== Plasma small molecules in fasted young adult female PAPPA heterozygous mice ==

Pregnancy-associated plasma protein A (PAPPA) is a protease that cleaves IGF-binding protein 4, freeing IGF-1 to act locally in tissues. Mice lacking PAPPA are smaller and longer-lived. Here the heterozygous littermates, which keep one working copy, serve as controls. Plasma was drawn after a 4-hour fast and measured by untargeted positive-mode LC-MS.

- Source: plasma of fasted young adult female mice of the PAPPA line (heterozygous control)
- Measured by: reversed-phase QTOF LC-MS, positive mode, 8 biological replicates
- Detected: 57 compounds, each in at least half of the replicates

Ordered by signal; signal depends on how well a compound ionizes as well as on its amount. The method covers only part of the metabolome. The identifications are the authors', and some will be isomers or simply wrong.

- Leucine
- Isoleucine
- Tyrosine
- Butyrylcarnitine (tentative)
- CAR 3:0 (tentative)
- Glucose
- LPC 16:0
- Pyridoxal
- MG 18:1
- Carnitine
- Pantothenic acid
- 5-Aminopentanoic acid
- Isovalerylcarnitine (tentative)
- Tryptophan
- Valine
- Cholesterol
- Hexanoylcarnitine (tentative)
- Creatine
- Proline
- Citric acid
- Pipecolic acid
- Thymidine
- 2-Hydroxyquinoline
- Uric acid
- Phenylalanine
- 5-Hydroxytryptophan: seen in 7 of 8
- Azelaic acid
- N-Acetylserine: seen in 7 of 8
- N-Acetylphenylalanine
- Prostaglandin E2
- N-Acetyltryptophan
- Elaidic acid
- CAR 12:0: seen in 7 of 8
- Deoxyuridine: seen in 7 of 8
- Glycocholic acid: seen in 4 of 8
- Methyl indole-3-acetate
- Urocanic acid
- AMP: seen in 7 of 8
- Suberic acid
- Epinephrine: seen in 6 of 8
- Lysine
- 1-Methyladenosine
- 1-Methylnicotinamide
- 3-Hydroxybenzaldehyde
- Uridine
- Glutathione disulfide
- Guanine
- Choline
- LPE 18:0
- Progesterone
- Sarcosine: seen in 7 of 8
- 4-Pyridoxic acid
- DG 16:0_16:0
- Norepinephrine
- Ornithine: seen in 7 of 8
- Deoxyguanosine: seen in 5 of 8
- 11-Deoxycorticosterone: seen in 5 of 8

Leucine and isoleucine lead the list, and carnitine with propionyl-, butyryl- and isovalerylcarnitine also ranks high. These positions mirror ionisation efficiency as much as abundance, and some acylcarnitine identities are tentative.